Title: Polar metabolites in untreated human MCF-7 breast cancer cells

MCF-7 is an estrogen receptor-positive human breast adenocarcinoma cell line. These untreated cells were harvested 12 hours into a time course in which parallel cultures received a brief high dose of doxorubicin, an anthracycline that intercalates DNA and poisons topoisomerase II. Metabolites were extracted with cold 80% methanol and measured with a targeted panel covering sugars, amino acids and nucleotides by hydrophilic-interaction LC-MS/MS.

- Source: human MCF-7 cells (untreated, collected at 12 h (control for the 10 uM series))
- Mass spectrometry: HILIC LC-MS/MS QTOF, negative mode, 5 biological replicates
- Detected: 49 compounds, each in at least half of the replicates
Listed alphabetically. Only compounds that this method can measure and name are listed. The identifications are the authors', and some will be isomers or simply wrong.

- 2-Oxoglutaric acid
- 3-Phosphoglyceric acid
- Aconitic acid
- ADP
- Alanine
- Aspartic acid
- ATP
- CDP
- Citric acid
- CTP
- Cytidine
- dCMP
- dCTP
- dGDP
- dGTP
- dTDP
- dTTP
- Fructose 1,6-bisphosphate
- Fumaric acid
- Glucose 6-phosphate
- Glutamic acid
- Glutamine
- Glutathione
- Glutathione disulfide
- Glycine
- Histidine
- Homocysteine
- Homoserine
- Hypoxanthine
- Lactic acid
- Leucine
- Malic acid
- Methionine
- NAD+
- NADH
- NADPH
- Orotidine [detected in 3 of 5]
- Phenylalanine
- Pyruvic acid [detected in 4 of 5]
- Serine
- Succinic acid
- Taurine
- Threonine
- Tryptophan
- Tyrosine
- UDP
- Uracil
- UTP
- Valine

The panel spans glycolytic intermediates such as glucose 6-phosphate, fructose 1,6-bisphosphate and 3-phosphoglycerate, TCA cycle acids from citrate to malate, and both ribonucleotide and deoxyribonucleotide pools including dCTP, dGTP and dTTP. Redox cofactors (NAD+, NADH, NADPH) and both reduced and oxidized glutathione are also measured. The list reports which metabolites were measured and does not order them by amount.